**Oryza sativa Os03g0343500 (Large ribosomal subunit protein eL22) [Q0DRZ6]**

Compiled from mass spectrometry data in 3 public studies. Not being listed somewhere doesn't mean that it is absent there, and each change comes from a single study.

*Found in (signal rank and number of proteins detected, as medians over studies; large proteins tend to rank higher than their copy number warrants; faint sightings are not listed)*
* seed; rank 120 of 6000 (1 study)
* cultured cells; rank 520 of 1900 (1 study)

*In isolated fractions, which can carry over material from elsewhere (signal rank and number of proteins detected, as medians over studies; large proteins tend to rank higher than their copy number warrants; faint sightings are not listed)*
* mature grain, starch granules; rank 310 of 1200 (1 study)

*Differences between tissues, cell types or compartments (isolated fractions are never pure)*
* Oryza sativa; seed vs leaf: 3.3x higher (n=3)